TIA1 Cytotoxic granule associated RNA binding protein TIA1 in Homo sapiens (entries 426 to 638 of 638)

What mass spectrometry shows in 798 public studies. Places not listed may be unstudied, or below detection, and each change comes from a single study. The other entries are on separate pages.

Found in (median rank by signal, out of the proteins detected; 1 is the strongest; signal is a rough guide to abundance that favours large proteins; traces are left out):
* MRC-5 cells [no. 2900 of 4700 (2 studies, 2300 to 3500)]
* HPNE cells [no. 2900 of 4900 (1 study)]
* HFFF-TERT fibroblasts (Homo sapiens with Human betaherpesvirus 5) [no. 3700 of 7800 (1 study)]
* astrocytes (Homo sapiens with Severe acute respiratory syndrome coronavirus 2) [no. 3200 of 5600 (1 study)]
* iPSC-derived astrocytes (Homo sapiens with JC polyomavirus) [no. 3700 of 7600 (1 study)]
* SUM159PT cells [no. 3200 of 5600 (5 studies, 1800 to 3800)]
* OE33 cells [no. 3200 of 5500 (1 study)]
* KBM-7 cells [no. 3700 of 7500 (1 study)]
* dermal fibroblasts [no. 3300 of 5800 (6 studies, 930 to 4400)]
* soleus muscle [no. 3300 of 5800 (1 study)]
* A549 cells (Homo sapiens with Influenza A virus) [no. 3100 of 5100 (2 studies, 2800 to 3300)]
* pancreatic tumor [no. 3900 of 8200 (2 studies, 3600 to 4300)]
* cultured cancer cells [no. 4000 of 8300 (1 study)]
* liver sinusoidal endothelial cells [no. 3600 of 6800 (1 study)]
* oral squamous cell carcinoma [no. 3000 of 4600 (1 study)]
* A375 cells [no. 3400 of 6200 (10 studies, middle half 2800 to 4100)]
* nasal epithelium ALI culture (Homo sapiens with Severe acute respiratory syndrome coronavirus 2) [no. 2900 of 4300 (1 study)]
* pelvis [no. 3200 of 5400 (1 study)]
* HL-60 cells [no. 3300 of 5800 (2 studies, 2900 to 3800)]
* colorectal cancer organoids [no. 3500 of 6300 (2 studies, 2900 to 4100)]
* iPSC-derived cardioids [no. 3000 of 4600 (1 study)]
* A-498 cells [no. 3800 of 7400 (1 study)]
* HFFF-TERT fibroblasts (Homo sapiens with human cytomegalovirus) [no. 3400 of 5800 (1 study)]
* colon goblet cells [no. 3700 of 6800 (1 study)]
* BLM cells [no. 4000 of 7700 (1 study)]
* differentiated neural progenitor cells [no. 3500 of 5900 (1 study)]
* dental pulp stem cells [no. 3000 of 4400 (1 study)]
* nasal epithelium ALI culture [no. 3000 of 4300 (1 study)]
* tonsil [no. 3200 of 5000 (1 study)]
* BT40 cells [no. 3100 of 4600 (1 study)]
* GAMG cells [no. 3800 of 7000 (2 studies, 3600 to 4000)]
* UM-UC-3 cells [no. 3300 of 5200 (1 study)]
* mammary xenograft tumor (Homo sapiens with Mus musculus) [no. 4100 of 8100 (1 study)]
* MRC-5 cells (Homo sapiens with Simian adenovirus Y25 with Severe acute respiratory syndrome coronavirus 2) [no. 3600 of 5900 (1 study)]
* synovial fibroblasts [no. 3600 of 6000 (1 study)]
* cervical squamous cell carcinoma cells [no. 3700 of 6300 (1 study)]
* N/TERT keratinocytes [no. 3200 of 4700 (1 study)]
* A549-ACE2 cells (Homo sapiens with Severe acute respiratory syndrome-related coronavirus) [no. 3600 of 5700 (1 study)]
* A549-hACE2 cells (Homo sapiens with Severe acute respiratory syndrome coronavirus 2) [no. 3900 of 6700 (1 study)]
* HT-1080 cells [no. 4400 of 8500 (2 studies, 3900 to 4900)]
* tumor pericytes [no. 3600 of 5600 (1 study)]
* HMC3 cells [no. 4400 of 8200 (1 study)]
* bone marrow mesenchymal stromal cells [no. 3700 of 5800 (1 study)]
* articular chondrocytes [no. 4100 of 7200 (1 study)]
* renal proximal tubular epithelial cells (Homo sapiens with BK polyomavirus) [no. 4200 of 7500 (1 study)]
* bladder cancer cell lines [no. 3400 of 4900 (1 study)]
* LS1034 cells [no. 4400 of 7900 (1 study)]
* A549-hACE2 cells [no. 4000 of 6700 (1 study)]
* KM12C cells [no. 4100 of 6800 (1 study)]
* urothelial cells (Homo sapiens with BK polyomavirus) [no. 4300 of 7500 (1 study)]
* urothelial cells [no. 4300 of 7500 (1 study)]
* NCI-H929 cells [no. 4600 of 8500 (1 study)]
* renal proximal tubular epithelial cells [no. 4300 of 7500 (1 study)]
* Mast97 cells [no. 4700 of 8700 (1 study)]
* HCCLM3 cells [no. 3800 of 5800 (1 study)]
* NCI-H292 cells [no. 3900 of 6000 (1 study)]
* fibroblasts (Homo sapiens with human cytomegalovirus) [no. 4100 of 6600 (1 study)]
* JJN-3 cells [no. 4700 of 8400 (1 study)]
* kidney tubular epithelial cells [no. 4900 of 9200 (1 study)]
* U-87 MG cells [no. 4600 of 7900 (2 studies, 3900 to 5300)]
* SNU-C5 cells (Homo sapiens with Escherichia coli) [no. 4900 of 9100 (1 study)]
* colon cancer cells [no. 4000 of 6100 (1 study)]
* SNU-C5 cells [no. 4600 of 8000 (1 study)]
* MAST109 cells [no. 4800 of 8700 (1 study)]
* EGI-1 cells [no. 4000 of 5800 (1 study)]
* ovarian clear cell carcinoma cells [no. 4100 of 6100 (1 study)]
* KCNR cells [no. 4900 of 8700 (1 study)]
* NCI-H1568 cells [no. 4400 of 7200 (1 study)]
* LM2 cells [no. 4500 of 7100 (1 study)]
* adrenal gland [no. 4300 of 6300 (1 study)]
* MFM223 and MDA-MB-231 cells [no. 4500 of 6900 (1 study)]
* osteosarcoma cells [no. 4700 of 7100 (1 study)]
* RC-K8 cells [no. 4900 of 7800 (1 study)]
* skin organoid epidermis [no. 4700 of 7100 (1 study)]
* HFFF2 cells (Homo sapiens with Human betaherpesvirus 5) [no. 4700 of 6800 (1 study)]
* giant cell tumor of bone cells [no. 4800 of 7000 (1 study)]
* cultured breast cell line [no. 4800 of 6900 (1 study)]
* bone marrow mesenchymal stem cells [no. 4900 of 7100 (1 study)]
* MEL202 R625G-DEG cells [no. 5400 of 7900 (1 study)]

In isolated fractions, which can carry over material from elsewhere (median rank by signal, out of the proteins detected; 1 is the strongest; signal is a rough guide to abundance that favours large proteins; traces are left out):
* naive pluripotent stem cells, chromatin [no. 460 of 5600 (1 study)]
* REH cells, nucleus [no. 330 of 1400 (1 study)]
* U2OS cells, nucleus [no. 540 of 3100 (1 study)]
* kidney organoids, cellular fraction [no. 700 of 4100 (1 study)]
* virions (Zaire ebolavirus with Homo sapiens) [no. 700 of 3300 (1 study)]
* HEK293 cells, nucleoplasm [no. 770 of 3700 (2 studies, 520 to 1000)]
* HEK293F cells, nucleus [no. 1000 of 5100 (1 study)]
* BLaER1 cells, chromatin [no. 1000 of 4800 (1 study)]
* HEK293 cells, chromatin [no. 1300 of 4500 (1 study)]
* IMR-90 cells, insoluble fraction [no. 2000 of 7300 (1 study)]
* engineered vascular tissue, soluble extract [no. 2200 of 8100 (1 study)]
* engineered vascular tissue, ECM-enriched extract (guanidine) [no. 2200 of 7800 (1 study)]

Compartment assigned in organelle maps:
* nucleus [U2OS cells, NCI-H1975 cells, NCI-H727 cells, Flp-In 293 cells, HEK293 cells]

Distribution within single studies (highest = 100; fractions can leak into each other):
* bone cancer cell lines 100, soft tissue cancer cell lines 70, endometrium cancer cell lines 57, haematopoietic and lymphoid cancer cell lines 56, down to kidney cancer cell lines 28
* embryoid bodies 100, induced pluripotent stem cells 61, foreskin fibroblasts 47
* RS4;11 cells 100, ME-1 cells 79, EOL-1 cells 78, KG-1 cells 71, down to ML-2 cells 32
* 2102Ep cells 100, embryonic stem cells 91, foreskin fibroblasts 37
* induced pluripotent stem cells 100, iPSC-derived endothelial cells 42, HUVEC 27
* Jurkat cells 100, SK-N-AS cells 72, HEK293T cells 64, CAL-33 cells 39
* HEK293T cells 100, U2OS cells 76, HCT116 cells 58, RPE1 cells 56
* NCI-H2030 cells 100, SK-MEL-147 cells 86, K562 cells 84, Jurkat cells 75, down to MCF7 cells 29
* SW1990 cells 100, MIA PaCa-2 cells 88, Panc 10.05 cells 80, HPAC cells 30, down to AsPC-1 cells 24
* astrocytes membranes 100, GIN8 cells membranes 58, GIN31 cells membranes 44, GIN28 cells membranes 34
* fractions of neural stem cells: nucleus 100, whole 33, cytosol 16

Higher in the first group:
* 22Rv1 prostate cancer cells vs benign RWPE-1 cells, both in MEM — human 22Rv1 prostate cancer cells vs human RWPE-1 benign prostate epithelial cells — 4.3x (n=3)
* triple-negative breast tumor vs matched adjacent non-tumor tissue — surgically resected breast tissue from patients with triple-negative breast cancer — 1.7x (n=9)
* BT-549 triple-negative breast cancer cells vs non-tumorigenic MCF-10A cells — human BT-549 breast cancer cells vs human MCF-10A breast epithelial cells — 1.7x (n=9)
* development group (neonates and infants) vs children and adults — brain microvessels isolated from post-mortem human cortex — 3.1x (n=10)
* colorectal cancer vs adenoma — colorectal carcinoma tissue vs colorectal adenoma tissue — 1.6x (n=30)
* colorectal adenocarcinoma vs matched benign colonic mucosa — colorectal adenocarcinoma tissue of colorectal cancer patients vs colonic mucosa of colorectal cancer patients — 1.9x (n=15)
* embryoid bodies vs iPSCs — embryoid bodies differentiated from human hi12 iPSCs vs human hi12 induced pluripotent stem cells — 1.6x (n=3)
* STIL vs FOXJ1-negative epithelium — laser-microdissected epithelial cells from human fallopian tube lesions and high-grade serous carcinoma — 1.8x (n=8)
* p53 signature vs FOXJ1-negative epithelium — laser-microdissected epithelial cells from human fallopian tube lesions and high-grade serous carcinoma — 2.1x (n=5)
* invasive carcinoma vs FOXJ1-negative epithelium — laser-microdissected epithelial cells from human fallopian tube lesions and high-grade serous carcinoma — 2x (n=6)
* Httex1 72Q-GFP vs GFP alone — urea-soluble insoluble fraction of human HEK293 cells transfected with huntingtin exon 1 constructs — 24x (n=3)
* HNF4A DNA-binding domain deletion vs wild type, at day 9 — hepatic progenitor cells (day 9 of differentiation) derived from human embryonic stem cells — 1.8x (n=4)
* iPSC 201B7 vs parental dermal fibroblasts — human induced pluripotent stem cells 201B7 vs human dermal fibroblasts HDF1388 in culture — 4.4x (n=3)
* hepatocellular carcinoma tumor vs adjacent non-tumor tissue — liver tissue from patients with hepatocellular carcinoma — 1.9x (n=124)
* LNCaP prostate cancer cells vs benign RWPE-1 cells, both in MEM — human LNCaP prostate cancer cells vs human RWPE-1 benign prostate epithelial cells — 2.1x (n=3)
* large cell neuroendocrine carcinoma vs adenocarcinoma — early-stage non-small cell lung cancer tumours — 1.4x (n=10)
* cisplatin-resistant vs cisplatin-sensitive — human MDA-MB-231 triple-negative breast cancer cells — 2x (n=3)
* pancreatoblastoma vs acinar cell carcinoma — formalin-fixed paraffin-embedded pancreas tissue from people — 1.9x (n=10)
* PC3 prostate cancer cells vs benign RWPE-1 cells, both in MEM — human PC3 prostate cancer cells vs human RWPE-1 benign prostate epithelial cells — 4.2x (n=3)
* differentiated vs undifferentiated, wild type — human SH-SY5Y neuroblastoma cells — 1.8x (n=3)
* 2 days after wounding vs 1 day after wounding — full-thickness skin biopsies from leg wounds of healthy older adults — 1.3x (n=14)
* synovial sarcoma vs undifferentiated pleomorphic sarcoma — formalin-fixed paraffin-embedded soft tissue sarcoma tumours from patients — 1.8x (n=8)
* IFN-γ (24 h) vs untreated control at 24 h — human U-2 OS osteosarcoma cells — 3x (n=3)

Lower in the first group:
* NS1 G184R vs NS1 G184 virus (F103/M106 background) — human A549 cells — 1.5x (n=6)
* 4 Gy ionizing radiation vs unirradiated, both PRDX6 knockdown — human A549 lung carcinoma cells — 1.8x (n=3)
* osteogenic induction for 14 days vs growth medium (day 0), mock control cells — human ASC/TERT1 adipose-derived mesenchymal stem cells carrying an empty vector — 1.7x (n=3)
* EBV infection (14 days) vs uninfected — primary B cells isolated from human peripheral blood and cultured — 1.4x (n=3)
* EBV infection (28 days) vs uninfected — primary B cells isolated from human peripheral blood and cultured — 1.4x (n=3)
* day 120 vs day 0 of differentiation — human cerebral organoids derived from stem cells — 1.4x (n=4)
* differentiated cells vs stem cells — differentiated epithelial cells of human colon organoids grown in vitro vs stem cells of human colon organoids grown in vitro — 1.6x (n=3)
* neurons vs neural progenitor cells — cortical neurons differentiated from human induced pluripotent stem cells vs neural progenitor cells differentiated from human induced pluripotent stem cells — 1.6x (n=6)
* 90 days of differentiation vs undifferentiated stem cells — human neocortex-derived neuroepithelial stem cell cultures — 1.7x (n=3)
* 120 days of differentiation vs undifferentiated stem cells — human neocortex-derived neuroepithelial stem cell cultures — 1.6x (n=2)
* 5 µM FRB56 vs untreated — patient-derived GNS166 glioma stem cells cultured as adherent neural stem cell cultures — 1.6x (n=4)
* BRG1 knockout after 8 months vs early time point — human HCT116 colorectal cancer cells — 1.5x (n=2)
* day 12 of hepatogenic differentiation vs day 0 undifferentiated — human induced pluripotent stem cells undergoing hepatogenic differentiation — 1.6x (n=4)
* induced hepatocytes vs iPSCs, both control — induced hepatocytes differentiated from human iPSCs in culture vs human induced pluripotent stem cells — 1.8x (n=5)
* Ngn2-induced neurons (18 days) vs hiPSCs — human hiPSC-derived Ngn2-induced neurons vs human hiPSCs — 3.3x (n=2)
* day 40 neurons vs undifferentiated iPSCs — human iPSC-derived NGN2-induced glial-free excitatory neurons (igNeurons) differentiated from iPSCs — 2.9x (n=3)
* day 60 vs day 5 of maturation, wild type — human iPSC-derived cardiomyocytes — 3x (n=3)
* day 60 vs day 5 of maturation, cTnC D65A mutant — human iPSC-derived cardiomyocytes — 3.8x (n=3)
* iPSC-derived endothelial cells (day 21) vs undifferentiated iPSCs — human iPSC-derived endothelial cells vs human induced pluripotent stem cells — 2.1x (n=3)
* day 13 of differentiation vs day 0 iPSCs — human Ff-I01 iPSCs differentiated into hepatocyte-like cells in 2D culture — 1.3x (n=3)
* day 17 of differentiation vs day 0 iPSCs — human Ff-I01 iPSCs differentiated into hepatocyte-like cells in 2D culture — 1.8x (n=2)
* day 21 of differentiation vs day 0 iPSCs — human Ff-I01 iPSCs differentiated into hepatocyte-like cells in 2D culture — 2.1x (n=3)
* imatinib-resistant ImR vs parental K562, both drug-free — human K562 chronic myeloid leukemia cells and their imatinib-resistant derivative ImR — 1.3x (n=4)
* RUNX1 depletion vs control — RNA-crosslinked protein interphase (OOPS) from human KU812 cells — 1.8x (n=3)
* MALAT1 knockdown vs negative control — human LM3 hepatocellular carcinoma cells — 1.5x (n=3)
* 10 nM R1881 vs ethanol vehicle — human LNCaP cells grown in charcoal-stripped serum medium — 1.6x (n=3)
* STARD7 shRNA knockdown vs control shRNA — human MCF7 breast cancer cells — 2.8x (n=3)
* palbociclib (7 days) vs DMSO, in serum-containing medium — human MDA-MB-231 breast cancer cells — 2.1x (n=2)
* palbociclib (7 days) vs DMSO, serum-free medium for the last 24 h — human MDA-MB-231 breast cancer cells — 2x (n=3)
* MDA-MB-231 triple-negative breast cancer cells vs non-tumorigenic MCF-10A cells — human MDA-MB-231 breast cancer cells vs human MCF-10A breast epithelial cells — 6.8x (n=9)
* day 10 vs day 1 of differentiation, without IGF1 — primary human myotubes differentiated in culture from skeletal muscle myoblasts in serum-free medium — 2.3x (n=4)
* day 10 vs day 1 of differentiation, with IGF1 — primary human myotubes differentiated in culture from skeletal muscle myoblasts in serum-free medium — 1.8x (n=4)
* 3D neurosphere culture vs 2D monolayer culture — iPSC-derived neural stem cells from human donors — 1.3x (n=5)
* radioresistant OE33R vs parental radiosensitive OE33P — human OE33 oesophageal adenocarcinoma cells — 2.1x (n=4)
* day 59 duct-like organoids vs day 13 pancreatic progenitors — pancreatic cells differentiated in vitro from human embryonic stem cell line HUES8 — 1.7x (n=3)
* 5 uM brequinar (7 days) vs DMSO — human PaTu-8902 pancreatic cancer cells — 1.4x (n=3)
* day 8 vs day 0 of neuronal induction, 2D culture — human ReNcell neural stem cells differentiated into neurons — 1.9x (n=2)
* day 18 vs day 0 of neuronal induction, 2D culture — human ReNcell neural stem cells differentiated into neurons — 2.3x (n=2)
* day 3 vs day 0 of neuronal induction, 3D culture — human ReNcell neural stem cells differentiated into neurons — 1.5x (n=2)
* day 8 vs day 0 of neuronal induction, 3D culture — human ReNcell neural stem cells differentiated into neurons — 1.9x (n=2)
* day 18 vs day 0 of neuronal induction, 3D culture — human ReNcell neural stem cells differentiated into neurons — 2.3x (n=2)
* KSFM vs MEM culture medium in RWPE-1 cells — human RWPE-1 benign prostate epithelial cells — 1.6x (n=3)
* 10 µM TBBPA vs DMSO (4 days) — in vitro differentiated human SGBS adipocytes — 1.7x (n=4)
* 10 µM TBBPA vs DMSO (8 days) — in vitro differentiated human SGBS adipocytes — 1.9x (n=4)
* 10 µM TCBPA vs DMSO (8 days) — in vitro differentiated human SGBS adipocytes — 1.8x (n=4)
* retinoic acid then retinoic acid plus TPA in 10% FBS for 6 days vs undifferentiated — human SH-SY5Y neuroblastoma cells — 1.5x (n=3)
* MZ1-resistant vs parental — human SUM159 breast cancer cells — 1.8x (n=4)
* Pladienolide B (1.5 nM, 48 h) vs untreated — human SW620 colorectal adenocarcinoma cells — 1.3x (n=3)
* chronic vs acute stimulation at day 6 — in vitro stimulated primary human T cells — 2.1x (n=3)
* day 60 vs day 40 — intact dorsal forebrain-enriched telencephalic organoids grown from human H9 embryonic stem cells — 1.3x (n=3)
* lytic reactivation vs latent, both UV-crosslinked — XRNAX interphase extracts from KSHV-infected human TREx-BCBL1-RTA cells — 2x (n=2)
* CPSF6 knockdown vs non-silencing control, both at 32 °C — human U-2 OS osteosarcoma cells — 3.3x (n=4)
* TBXT-inhibiting DARPin D4 vs control DARPin E3_5, both with non-targeting sgRNA — human UM-Chor1 chordoma cells expressing Cas9 — 1.7x (n=3)
* etoposide-resistant WERI-ETOR vs parental WERI-RB1 — human WERI-RB1 retinoblastoma cells — 1.6x (n=5)
* aging vs control — human WI-38 fibroblast cells — 3.6x

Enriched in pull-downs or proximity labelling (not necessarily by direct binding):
* StcE E447D pull-down vs unenriched lysate — StcE E447D mucin pull-downs from human Capan-2 pancreatic cancer cell lysate vs human Capan-2 pancreatic cancer cell lysate — 12x (n=3)
* RNA1.2 sense probe vs antisense probe — lncRNA RAP-MS pull-downs from human foreskin fibroblasts lytically infected with HCMV Toledo — quantified only in RNA1.2 sense (n=2)
* IQGAP3 promoter region 1 DNA pull-down vs control pull-down — biotinylated DNA pull-downs from nuclear extracts of human glioblastoma stem cells — 5.5x (n=2)
* IQGAP3 promoter region 2 DNA pull-down vs control pull-down — biotinylated DNA pull-downs from nuclear extracts of human glioblastoma stem cells — 5.6x (n=2)
* RBM42-APEX2 pull-down vs parental control without APEX2, untreated — streptavidin pull-downs of biotinylated nuclear proteins from human HCT116 cells — quantified only in RBM42-APEX2 untreated (n=3)
* RBM42-APEX2 pull-down vs parental control without APEX2, both etoposide-treated — streptavidin pull-downs of biotinylated nuclear proteins from human HCT116 cells — quantified only in RBM42-APEX2 etoposide (n=3)
* APEX2-CFTR WT pull-down vs non-transfected cells — streptavidin pull-downs of biotinylated proteins from human HEK293 cells — quantified only in APEX2-CFTR WT (n=3)
* wild-type TTP-APEX2 pull-down vs GFP-APEX2 pull-down — streptavidin pull-downs of APEX2-labelled proteins from human HEK293 cells expressing APEX2-fused constructs — 3.1x (n=3)
* wild-type TTP-APEX2 pull-down vs GFP-APEX2 control — streptavidin pull-downs of APEX2-labelled proteins from doxycycline-induced human HEK293T cells expressing APEX2 fusion constructs — 3x (n=3)
* probe BG137 pull-down vs control beads — streptavidin bead pull-downs from lysate of human INA-6 myeloma cells — quantified only in probe BG137 (n=3)
* ERα-Flag BAR without doxycycline vs with doxycycline (ERα-Flag silenced) — anti-Flag BAR pull-downs from human MCF7-Tet-Off cells with inducible ERα-Flag — 2.9x (n=3)
* galectin-9 IP vs isotype IgG IP — anti-galectin-9 immunoprecipitates from human monocyte-derived dendritic cells vs anti-IgG isotype control immunoprecipitates from human monocyte-derived dendritic cells — 2.5x (n=3)
* G3BP1-APEX vs NES-APEX pull-down, both with DMSO and arsenate stress — streptavidin pull-downs of APEX-biotinylated proteins from tetracycline-induced human U2OS cells under sodium arsenate stress — 3.8x (n=3)
* G3BP1-APEX vs NES-APEX pull-down, both with QUMA-1 and arsenate stress — streptavidin pull-downs of APEX-biotinylated proteins from tetracycline-induced human U2OS cells under sodium arsenate stress — 5.1x (n=4)

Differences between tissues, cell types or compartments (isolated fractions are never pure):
* embryonal carcinoma cells vs foreskin fibroblasts — Homo sapiens — 2.8x higher (n=3)
* immune-enriched vs tumor-enriched cellular neighborhood — archival FFPE triple-negative breast cancer tissue, laser-microdissected cellular neighborhoods — 1.9x lower (n=4)
* embryonic stem cells vs foreskin fibroblasts — Homo sapiens — 2.4x higher (n=3)
* fibroblasts vs embryonic stem cells — Homo sapiens — 2.4x lower (n=3)
* foreskin fibroblasts vs H9 embryonic stem cells — Homo sapiens — 1.4x lower (n=3)
* HCT116 vs HCT15 cells, both with BSA vehicle — Homo sapiens — 2.1x lower (n=6)
* nuclear fraction vs cytoplasmic fraction — Homo sapiens HEK293F cells — 4x higher (n=4)
* HT-29 cells vs iPSCs — Homo sapiens — 1.6x lower (n=3)
* HUVECs vs iPSCs — Homo sapiens — 3.2x lower (n=3)
* 100,000 g pellet vs 10,000 g pellet — extracellular vesicles from conditioned medium of human Jurkat cells — 2.5x lower (n=3)
* CD44-negative GLAST-negative oligodendrocyte-like cells vs CD44-positive GLAST-positive astrocyte-like cells — sorted cells of the IDH1-mutant astrocytoma-derived line LGG275 after growth factor withdrawal — 2.1x higher (n=3)
* nucleus vs whole cell input — human neural stem cells — 2.9x higher (n=4)
* nucleus vs cytosol — human neural stem cells — 5.7x higher (n=4)
* hSYN1::dTomato+ neurons vs SOX2::EGFP+ progenitors at day 120 — Homo sapiens — 1.3x lower (n=3)
* PC3 vs 22RV1 cells, both vehicle controls in full medium — Homo sapiens — 1.6x higher (n=2)
* RKO cells vs iPSCs — Homo sapiens — 1.4x lower (n=3)
* skull vs vertebra — Homo sapiens — 1.6x lower (n=15)

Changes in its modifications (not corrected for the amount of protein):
* Y149 phosphotyrosine (P31483): ETC-159 (56 h) vs vehicle — orthotopic xenograft tumours of human HPAF-II pancreatic cancer cells in NSG mice — quantified only in vehicle (n=5)